Title: 3-Methylthiopropylamine

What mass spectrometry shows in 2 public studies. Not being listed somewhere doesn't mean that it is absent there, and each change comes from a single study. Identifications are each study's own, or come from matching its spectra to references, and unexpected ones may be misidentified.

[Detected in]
- small intestine lumen (microbial community with Homo sapiens) | 1 study
- stool (microbial community with Homo sapiens) | 1 study

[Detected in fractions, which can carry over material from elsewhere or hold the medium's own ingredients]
- cultured cells, culture medium (Eggerthella lenta) | 1 study